== Macaca mulatta SLK non-specific serine/threonine protein kinase ==

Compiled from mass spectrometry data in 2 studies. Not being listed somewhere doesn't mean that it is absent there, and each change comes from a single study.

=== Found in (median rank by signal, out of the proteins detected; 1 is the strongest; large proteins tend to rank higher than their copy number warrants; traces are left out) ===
* frontal pole: #1600 of 6000 (1 study)
* supramarginal gyrus: #1700 of 6200 (1 study)
* hypothalamus: #1700 of 6100 (1 study)
* ovary: #1500 of 4400 (1 study)
* ileocecum: #1700 of 5300 (1 study)
* spleen: #1900 of 6400 (1 study)
* stomach: #2000 of 6600 (1 study)
* femoral vein: #1400 of 3300 (1 study)
* pituitary gland: #2100 of 7200 (1 study)
* superior temporal gyrus: #2000 of 6000 (1 study)
* pancreas: #1900 of 5300 (1 study)
* uterus: #1900 of 4800 (1 study)
* femoral artery: #1700 of 3500 (1 study)
* duodenum: #2400 of 5900 (1 study)
* adrenal gland: #2600 of 7100 (1 study)
* aortic arch: #2200 of 4800 (1 study)
* fallopian tube: #2700 of 6400 (1 study)
* kidney: #2900 of 5900 (1 study)
* thyroid gland: #2800 of 5000 (1 study)
* hippocampus: #3100 of 5800 (1 study)
* carotid artery: #2800 of 4500 (1 study)
* thymus: #3800 of 6800 (1 study)
* skin of back: #3600 of 5300 (1 study)
* lung: #4000 of 6200 (1 study)
* cecum: #4100 of 6500 (1 study)

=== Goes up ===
* gestation day 110 vs day 85 [albumin-depleted amniotic fluid from pregnant rhesus macaques]: 2.1x (n=7)

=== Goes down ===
* gestation day 135 vs day 110 [albumin-depleted amniotic fluid from pregnant rhesus macaques]: 1.7x (n=7)